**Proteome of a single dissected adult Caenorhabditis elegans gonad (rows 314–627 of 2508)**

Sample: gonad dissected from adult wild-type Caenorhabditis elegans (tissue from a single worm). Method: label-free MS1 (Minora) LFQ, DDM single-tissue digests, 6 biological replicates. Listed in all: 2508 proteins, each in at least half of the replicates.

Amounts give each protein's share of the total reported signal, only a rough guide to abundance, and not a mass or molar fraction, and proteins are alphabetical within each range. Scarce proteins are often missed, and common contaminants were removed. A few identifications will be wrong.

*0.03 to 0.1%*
aars-2, Alanine--tRNA ligase, cytoplasmic [O01541]
abcf-1, ABC transporter, class F [Q19554]
acaa-2, ACetyl-CoA Acyltransferase 2 homolog [O45552]
acdh-1, Acyl CoA DeHydrogenase [H2KZG6]
acer-1, Acetyl-CoA hydrolase [Q18599]
acs-19, Acetyl-coenzyme A synthetase [Q18496]
acs-4, Fatty Acid CoA Synthetase family [Q20121]
alh-12, Aldedh domain-containing protein [Q7Z1Q3]
aly-2, FoP_duplication domain-containing protein [O62183]
aly-3, FoP_duplication domain-containing protein [Q21559]
ard-1, Alcohol/Ribitol Dehydrogenase family [Q19102]
arf-1, ADP-ribosylation factor 1-like 2 [Q10943]
asp-1, Aspartic protease 1 [G5EEI4]
attf-2, AT hook Transcription Factor family [O17406]
C18A3.3, Probable rRNA-processing protein EBP2 homolog [Q09958]
C24H12.4, ATP-dependent RNA helicase [O17157]
C30G12.2, DeHydrogenases, Short chain [Q09486]
C32F10.8, alanine transaminase [O01685]
C35B1.5, Thioredoxin domain-containing protein [O45060]
calu-1, CALUmenin (Calcium-binding protein) homolog [G5EBH7]
cand-1, Cullin-associated NEDD8-dissociated protein 1 [G5ED41]
cdc-48.2, Transitional endoplasmic reticulum ATPase homolog 2 [P54812]
CELE_F10E7.5, Ribosome assembly factor mrt4 [Q19302]
CELE_F36A2.7, Cytochrome c oxidase subunit 4 [P90860]
CELE_F42A10.5, Protein CDV3 homolog [Q20310]
CELE_F44E5.1, ATP synthase subunit e, mitochondrial [Q9XU97]
CELE_F44E7.4, Insulin-degrading enzyme [O16249]
CELE_K12C11.1, AMP_N domain-containing protein [O44995]
CELE_R04F11.2, ATP synthase subunit e, mitochondrial [Q21732]
CELE_Y18D10A.11, Dynein regulatory complex subunit 4 [Q9XW20]
CELE_Y37E3.17, Dimethylglycine dehydrogenase, mitochondrial [A0A486WWC6]
CELE_Y43F4B.5, Phosphoglucomutase-2 [O45934]
CELE_Y46E12BL.2, NUC173 domain-containing protein [Q965N8]
CELE_Y55F3AM.13, FH2 domain-containing protein [Q9N362]
CELE_Y71F9AL.9, CUE domain-containing protein [Q9N4I3]
cox-4, Cytochrome c oxidase subunit 4 [Q9U329]
cox-6A, Cytochrome c oxidase subunit 6A, mitochondrial [Q20779]
cpl-1, Cathepsin L-like [O45734]
ctsa-1.1, Serine carboxypeptidase ctsa-1.1 [P52717]
cyn-3, Peptidyl-prolyl cis-trans isomerase 3 [P52011]
cyn-5, Peptidyl-prolyl cis-trans isomerase 5 [P52013]
daf-41, Co-chaperone protein daf-41 [Q23280]
ddx-27, RNA helicase [Q95XM9]
dhc-1, Dynein heavy chain, cytoplasmic [Q19020]
dif-1, Protein dif-1 [Q27257]
dlst-1, Dihydrolipoyllysine-residue succinyltransferase component of 2-oxoglutarate dehydrogenase complex, mitochondrial [O45148]
eef-1B.1, Probable elongation factor 1-beta/1-delta 1 [P34460]
eftu-2, Tr-type G domain-containing protein [Q23463]
ego-1, RNA-directed RNA polymerase [G5EBQ3]
eif-2alpha, Eukaryotic translation initiation factor 2 subunit 1 [Q9BKU3]
eif-2gamma, protein-synthesizing GTPase [Q95XR0]
eif-3.G, Eukaryotic translation initiation factor 3 subunit G [Q19706]
eif-3.H, Eukaryotic translation initiation factor 3 subunit H [O01974]
eif-3.I, Eukaryotic translation initiation factor 3 subunit I [Q965S8]
eif-6, Eukaryotic translation initiation factor 6 [O62106]
erfa-3, Tr-type G domain-containing protein [O45622]
erm-1, Moesin/ezrin/radixin homolog 1 [G5EBK3]
F23B12.7, Uncharacterized protein F23B12.7 [Q19753]
F27D4.1, Probable electron transfer flavoprotein subunit alpha, mitochondrial [Q93615]
F53E2.2, Actin-depolymerizing factor 1, isoforms a/b [Q07750]
F58F12.1, ATP synthase subunit delta, mitochondrial [Q09544]
fars-1, phenylalanine--tRNA ligase [Q9GYS8]
fars-3, Phenylalanine--tRNA ligase beta subunit [Q19713]
fbp-1, fructose-bisphosphatase [G5EBJ7]
fkb-2, peptidylprolyl isomerase [Q9U2Q8]
fkb-6, peptidylprolyl isomerase [O45418]
ftt-2, 14-3-3-like protein 2 [Q20655]
fubl-2, K Homology domain-containing protein [Q23487]
fum-1, Probable fumarate hydratase, mitochondrial [O17214]
gars-1, Glycine--tRNA ligase [Q10039]
gdi-1, Rab GDP dissociation inhibitor [Q2V4S2]
glh-4, ATP-dependent RNA helicase glh-4 [O76743]
gln-3, Glutamine synthetase [Q9U307]
gsp-2, Serine/threonine-protein phosphatase PP1-beta [P48727]
gsr-1, Glutathione reductase, mitochondrial [Q93379]
gst-10, Glutathione S-transferase P 10 [Q9N4X8]
hach-1, 3-hydroxyisobutyryl-CoA hydrolase, mitochondrial [Q19278]
hil-5, Histone H1.5 [O01833]
him-4, EGF-like domain-containing protein [G5EG33]
hmg-1.1, HMG box domain-containing protein [G5EFV4]
hpd-1, 4-hydroxyphenylpyruvate dioxygenase [Q22633]
hpo-18, ATP synthase subunit epsilon, mitochondrial [O16298]
hprt-1, Hypoxanthine phosphoribosyltransferase [Q9NF11]
hrde-1, Argonaute protein hrde-1 [Q09249]
hrpa-1, Heterogeneous nuclear ribonucleoprotein A1 [Q22037]
hrpk-1, Heterogeneous nuclear ribonucleoprotein K homolog [P91277]
hrpu-2, Heterogeneous nuclear RibonucleoProtein U [G4SPY0]
hsp-4, Endoplasmic reticulum chaperone BiP homolog [P20163]
idha-1, Probable isocitrate dehydrogenase [NAD] subunit alpha, mitochondrial [Q93714]
ifet-1, Translational repressor ifet-1 [Q20898]
iffb-1, Eukaryotic translation initiation factor 5B [G5EGT7]
immt-2, MICOS complex subunit MIC60-2 [Q9XXN2]
isp-1, Cytochrome b-c1 complex subunit Rieske, mitochondrial [O44512]
K12H4.3, Ribosome biogenesis protein BRX1 homolog [P34524]
kdp-1, KASH (Klarsicht/ANC-1/Syne Homology) Domain Protein [Q95PZ1]
lam-2, Laminin-like protein lam-2 [Q18823]
lbp-9, Fatty acid-binding protein homolog 9 [Q965W1]
lea-1, Plant Late Embryo Abundant (LEA) related [H2FLL1]
let-711, CCR4-NOT transcription complex subunit let-711 [Q20937]
let-754, Adenylate kinase [P34346]
map-2, Methionine aminopeptidase 2 [H1UBK1]
mccc-1, MethylCrotonoyl-Coenzyme A Carboxylase (Alpha) [O45430]
mccc-2, Probable methylcrotonoyl-CoA carboxylase beta chain, mitochondrial [P34385]
mek-5, KH domain-containing protein [Q8MXD9]
mtch-1, MiTochondrial Carrier Homolog [H2KYJ5]
nars-1, Asparagine--tRNA ligase, cytoplasmic [Q19722]
nduf-9, NmrA domain-containing protein [Q9N3H3]
nex-1, Annexin [G5EEA8]
nol-6, Nucleolar protein 6 [Q95XY4]
npp-10, Nuclear pore complex protein Nup98-Nup96 [G5EEH9]
npp-21, Nuclear Pore complex Protein [A0A486WX27]
nuo-4, NADH dehydrogenase [ubiquinone] 1 alpha subcomplex subunit 10, mitochondrial [Q21233]
ostb-1, Dolichyl-diphosphooligosaccharide--protein glycosyltransferase 48 kDa subunit [P45971]
paa-1, Probable serine/threonine-protein phosphatase PP2A regulatory subunit [Q09543]
pas-1, Proteasome subunit alpha type-6 [O17586]
pas-3, Proteasome subunit alpha type-4 [Q9N599]
pbs-2, Proteasome subunit beta [O62102]
pbs-4, Proteasome subunit beta type-2 [P91477]
pbs-7, Proteasome subunit beta [P90868]
pdha-1, Probable pyruvate dehydrogenase E1 component subunit alpha, mitochondrial [P52899]
perm-4, PERMeable eggshell [O44144]
pod-1, Coronin-7 [K8ESK9]
ppw-1, Piwi-like protein [Q86NJ8]
pud-3, 5C820 [G5EEV5]
pyc-1, Pyruvate carboxylase 1 [O17732]
R53.4, Putative ATP synthase subunit f, mitochondrial [Q22021]
rab-1, RAB family [Q9UAQ6]
ran-3, Regulator of chromosome condensation [Q18211]
ret-1, Reticulon-like protein [G5EDI2]
ril-1, RNAi-Induced Longevity [O17694]
rmd-2, TPR_REGION domain-containing protein [Q8MQB5]
rme-1, Receptor Mediated Endocytosis [G5ECC3]
rml-1, UTP--glucose-1-phosphate uridylyltransferase [Q9XUS5]
rpn-5, PCI domain-containing protein [Q19324]
rpn-6.1, Probable 26S proteasome regulatory subunit rpn-6.1 [Q20938]
rpn-7, 26S proteasome non-ATPase regulatory subunit 6 [Q20585]
rpn-8, MPN domain-containing protein [O61792]
rpoa-1, DNA-directed RNA polymerase subunit [G5ED21]
rpt-1, 26S proteasome regulatory subunit 7 [Q18787]
rpt-2, Probable 26S proteasome regulatory subunit 4 [O16368]
rpt-3, Probable 26S proteasome regulatory subunit 6B [P46502]
rpt-4, Probable 26S proteasome regulatory subunit 10B [O17071]
rrsr-1, Ribosome biogenesis regulatory protein homolog [Q9XVT0]
rsp-3, Probable splicing factor, arginine/serine-rich 3 [Q9NEW6]
sca-1, Calcium-transporting ATPase [G5EEK8]
sec-61.a, Plug_translocon domain-containing protein [O18239]
snr-3, Probable small nuclear ribonucleoprotein Sm D1 [Q10013]
snr-4, Probable small nuclear ribonucleoprotein Sm D2 [Q18786]
sod-1, Superoxide dismutase [Cu-Zn] [P34697]
sqd-1, Homologous to Drosophila SQD (Squid) protein [Q4W5P0]
sti-1, Stress-induced-phosphoprotein 1 [O16259]
sucg-1, Succinate--CoA ligase [GDP-forming] subunit beta, mitochondrial [P53589]
sur-5, Acetoacetyl-CoA synthetase [Q21166]
tiar-1, Cytotoxic granule-associated RNA binding protein tiar-1 [Q95QV8]
tpi-1, Triosephosphate isomerase [Q10657]
ucr-2.3, Peptidase_M16 domain-containing protein [Q9TZ33]
unc-54, Myosin-4 [P02566]
utp-20, DRIM domain-containing protein [Q19545]
vha-13, V-type proton ATPase catalytic subunit A [Q9XW92]
wago-4, Argonaute protein wago-4 [O62275]
wdr-12, Ribosome biogenesis protein WDR12 homolog [P91343]
Y48B6A.1, Ribosome biogenesis protein BOP1 homolog [Q9U2A9]
Y54E10A.10, Ribosome production factor 2 homolog [Q9N3F0]
ZK512.2, Probable ATP-dependent RNA helicase DDX55 homolog [P34640]

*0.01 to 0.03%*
abce-1, ABC transporter, class E [Q9U2K8]
acdh-12, Acyl CoA DeHydrogenase [Q19057]
acdh-3, Acyl CoA DeHydrogenase [O44549]
acs-13, Long-chain-fatty-acid--CoA ligase [V6CLI5]
adss-1, Adenylosuccinate synthetase [P91134]
ahsa-1, Aha1_N domain-containing protein [Q93168]
akap-1, KH domain-containing protein akap-1 [Q09285]
aldo-1, Fructose-bisphosphate aldolase 1 [P54216]
alh-9, Putative aldehyde dehydrogenase family 7 member A1 homolog [P46562]
ama-1, DNA-directed RNA polymerase II subunit RPB1 [P16356]
arp-1, Actin-Related Proteins [Q9NA98]
asb-2, ATP synthase F(0) complex subunit B2, mitochondrial [Q19126]
asg-1, Probable ATP synthase subunit g 1, mitochondrial [P90921]
baf-1, Barrier-to-autointegration factor 1 [Q03565]
byn-1, Uncharacterized protein byn-1 [Q20932]
C31C9.2, D-3-phosphoglycerate dehydrogenase [O17626]
C43E11.9, 60S ribosome subunit biogenesis protein NIP7 homolog [P91154]
cars-1, cysteine--tRNA ligase [O76618]
ccar-1, SAP domain-containing protein [A0A0S4XR43]
CELE_F13H8.2, Utp12 domain-containing protein [Q19433]
CELE_F23C8.5, Electron transfer flavoprotein subunit beta [Q9TXI4]
CELE_F29B9.11, Cytochrome c oxidase polypeptide VIIc [Q9GYI1]
CELE_F49D11.10, WD_REPEATS_REGION domain-containing protein [A7DT40]
CELE_F55F8.2, ATP-dependent RNA helicase [P91340]
CELE_F59C6.5, NADH dehydrogenase [ubiquinone] 1 beta subcomplex subunit 10 [Q93831]
CELE_R05F9.6, phosphoglucomutase (alpha-D-glucose-1,6-bisphosphate-dependent) [Q21742]
CELE_T02H6.11, Cytochrome b-c1 complex subunit 7 [Q9N5E4]
CELE_T08G11.1, Vacuolar protein sorting-associated protein 13 [Q94010]
CELE_T10B5.3, Utp12 domain-containing protein [O76407]
CELE_T24H7.2, Hypoxia up-regulated protein 1 [Q22758]
CELE_T28D6.6, OBG-type G domain-containing protein [G5EGL2]
CELE_W09C5.1, Ribosome biogenesis protein NSA2 homolog [G5EFH0]
CELE_Y23H5B.5, U3 small nucleolar RNA-associated protein 15 homolog [Q9N477]
CELE_Y53C12B.1, Utp13 domain-containing protein [O18215]
CELE_Y53G8AR.6, SAP domain-containing protein [Q9N3G0]
CELE_Y71H2AM.11, M20_dimer domain-containing protein [Q9BL46]
CELE_Y75B8A.7, U3 small nucleolar ribonucleoprotein protein MPP10 [Q9XW58]
copa-1, Coatomer subunit alpha [Q9N4H7]
copb-2, Probable coatomer subunit beta' [Q20168]
copg-1, Probable coatomer subunit gamma [Q22498]
cox-6b, Cytochrome OXidase assembly protein [Q9BL34]
cpn-1, CPN-1 [G5EFB5]
cpn-3, Calponin-homology (CH) domain-containing protein [O01542]
cri-3, Conserved regulator of innate immunity protein 3 [Q21018]
ctps-1, CTP synthase [A0A8S4QD99]
dct-18, DAF-16/FOXO Controlled, germline Tumor affecting [O62277]
dhs-28, SCP2 domain-containing protein [Q21481]
dlc-1, Dynein light chain 1, cytoplasmic [Q22799]
dnj-11, DnaJ homolog subfamily C member 2 [Q94216]
dnj-12, DNaJ domain (Prokaryotic heat shock protein) [O45502]
dnpp-1, Aspartyl aminopeptidase [Q19087]
drp-1, Dynamin-1-like protein drp-1 [Q8WQC9]
ech-7, Enoyl-CoA Hydratase [Q9NEZ8]
eif-2A, Eukaryotic translation initiation factor 2A [Q19052]
eif-3.E, Eukaryotic translation initiation factor 3 subunit E [O61820]
eif-3.j, Eukaryotic translation initiation factor 3 30 kDa subunit [Q9XWP7]
eif-3.K, Eukaryotic translation initiation factor 3 subunit K [Q9XUP3]
emb-4, AAA_12 domain-containing protein [Q9U1Q7]
F49C12.11, Translation machinery-associated protein 7 homolog [Q20588]
fah-1, Fumarylacetoacetase [Q94272]
gfat-2, glutamine--fructose-6-phosphate transaminase (isomerizing) [Q19699]
glh-2, ATP-dependent RNA helicase glh-2 [Q966L9]
gmpr-1, GMP reductase [O16294]
got-2.1, Aspartate aminotransferase [O01804]
got-2.2, Aspartate aminotransferase [Q17994]
gpcp-2, Putative glycerophosphocholine phosphodiesterase GPCPD1 homolog 2 [Q10003]
gpx-2, Glutathione peroxidase 2 [O62327]
gst-27, Glutathione S-Transferase [Q9NAB3]
hars-1, Histidine--tRNA ligase [P34183]
hip-1, STI1 domain-containing protein [G5EE04]
hmg-12, High mobility group protein hmg-12 [G5EDQ2]
hphd-1, Hydroxyacid-oxoacid transhydrogenase, mitochondrial [Q9U2M4]
hpo-29, N-alpha-acetyltransferase 16, NatA auxiliary subunit [Q8WTL6]
hsr-9, Protein hsr-9 [Q7JKP6]
idhg-1, Isocitrate dehydrogenase [Q20049]
iff-2, Eukaryotic translation initiation factor 5A-2 [Q20751]
ima-3, Importin subunit alpha-3 [Q19969]
ipgm-1, 2,3-bisphosphoglycerate-independent phosphoglycerate mutase [G5EFZ1]
ivd-1, Isovaleryl-CoA dehydrogenase, mitochondrial [G5EEH6]
kin-19, Casein kinase I isoform alpha [P42168]
kin-3, Casein kinase II subunit alpha [P18334]
lam-1, LAMinin related. See also lmb [O44565]
lap-1, Leucine aminopeptidase 1 [P34629]
lec-5, Galectin [G5EFI4]
lec-9, Galectin [G5EC10]
lev-11, Tropomyosin isoforms a/b/d/f [Q22866]
lpd-6, Brix domain-containing protein [O44991]
mag-1, Protein mago nashi homolog [P49029]
mai-2, ATPase inhibitor mai-2, mitochondrial [O44441]
maph-1.2, Microtubule-Associated Protein Homolog [A9UJN7]
mbf-1, HTH cro/C1-type domain-containing protein [Q9XTV4]
mlc-4, Myosin regulatory light chain [Q09510]
mlc-5, Myosin-2 essential light chain [Q9XVI9]
mog-2, Probable U2 small nuclear ribonucleoprotein A' [Q9BLB6]
msp-38, Major sperm protein 38 [P53020]
msra-1, peptide-methionine (S)-S-oxide reductase [O02089]
mtr-4, mRNA transport homolog 4 [Q23223]
nasp-2, SHNi-TPR domain-containing protein [O17687]
nath-10, RNA cytidine acetyltransferase [O01757]
ndua-5, Probable NADH dehydrogenase [ubiquinone] 1 alpha subcomplex subunit 5 [Q18359]
nduf-11, NADH Ubiquinone oxidoreductase Fe-S protein [Q17512]
nduv-2, Probable NADH dehydrogenase [ubiquinone] flavoprotein 2, mitochondrial [Q20719]
nlp-77, DUF148 domain-containing protein [Q17698]
nol-14, NucleOLar protein [Q9N3Q9]
npp-8, Nuclear Pore complex Protein [Q95Y15]
nuo-2, NADH dehydrogenase [ubiquinone] iron-sulfur protein 3, mitochondrial [Q86NC2]
oatr-1, Probable ornithine aminotransferase, mitochondrial [Q18040]
pbs-1, Proteasome subunit beta [Q966I8]
pbs-5, Proteasome subunit pbs-5 [Q9XUV0]
pbs-6, Proteasome subunit beta type-1 [P34286]
pdi-6, Protein disulfide-isomerase A6 homolog [Q11067]
pgam-5, Serine/threonine-protein phosphatase Pgam5, mitochondrial [Q09422]
pmt-1, Phosphoethanolamine N-methyltransferase 1 [Q23552]
prdx-3, Probable peroxiredoxin prdx-3 [Q21824]
pyr-1, Multifunctional protein pyr-1 [Q18990]
rad-23, UV excision repair protein RAD23 [Q23451]
rbd-1, RBD (RNA binding domain) protein [Q9XU67]
rbm-34, RNA Binding Motif protein homolog [Q95QL3]
retr-1, Retrotransposon-like protein 1 [P34431]
rnp-4, RNA-binding protein rnp-4 [Q21832]
rpa-1, Probable replication factor A 73 kDa subunit [Q19537]
rpn-11, 26S proteasome non-ATPase regulatory subunit 14 [O76577]
rpn-12, 26S proteasome non-ATPase regulatory subunit 8 [Q23449]
rpn-13, Proteasomal ubiquitin receptor ADRM1 homolog [Q09289]
rrp-1, Ribosomal RNA processing protein 1 homolog [Q18674]
ruvb-1, RuvB-like 1 [O17607]
ruvb-2, RuvB-like 2 [Q9GZH2]
sgt-1, SGTA_dimer domain-containing protein [Q21746]
smo-1, Small ubiquitin-related modifier [P55853]
snr-1, Small nuclear ribonucleoprotein Sm D3 [Q17348]
snr-7, Probable small nuclear ribonucleoprotein G [Q9N4G9]
spg-7, AFG3-like protein spg-7 [Q9N3T5]
srpa-72, Signal recognition particle subunit SRP72 [P91240]
srrt-1, Serrate RNA effector molecule homolog [Q966L5]
sucl-2, Succinate--CoA ligase [O02642]
sup-46, SUPpressor [Q9XVS2]
T07C4.3, ANK_REP_REGION domain-containing protein [A0A8S4SL88]
tbb-2, Tubulin beta-2 chain [P52275]
tcc-1, Transmembrane and Coiled-Coil protein [Q9GRZ9]
tomm-40, Mitochondrial import receptor subunit TOM40 homolog [Q18090]
tpp-2, Tripeptidyl-peptidase 2 [Q09541]
ttr-16, Transthyretin-like protein 16 [P55955]
uaf-1, Splicing factor U2AF 65 kDa subunit [P90978]
ubh-4, Ubiquitin carboxyl-terminal hydrolase ubh-4 [Q09444]
usp-14, Ubiquitin carboxyl-terminal hydrolase 14 [Q17361]
vha-12, V-type proton ATPase subunit B 1 [Q19626]
Y39B6A.33, Ribosome biogenesis protein NOP53 [Q9NEU5]
Y43F8C.13, Nucleoside hydrolase [Q9XWN7]
ZC434.8, Probable arginine kinase ZC434.8 [Q27535]
ZK686.2, Putative ATP-dependent RNA helicase ZK686.2 [P34668]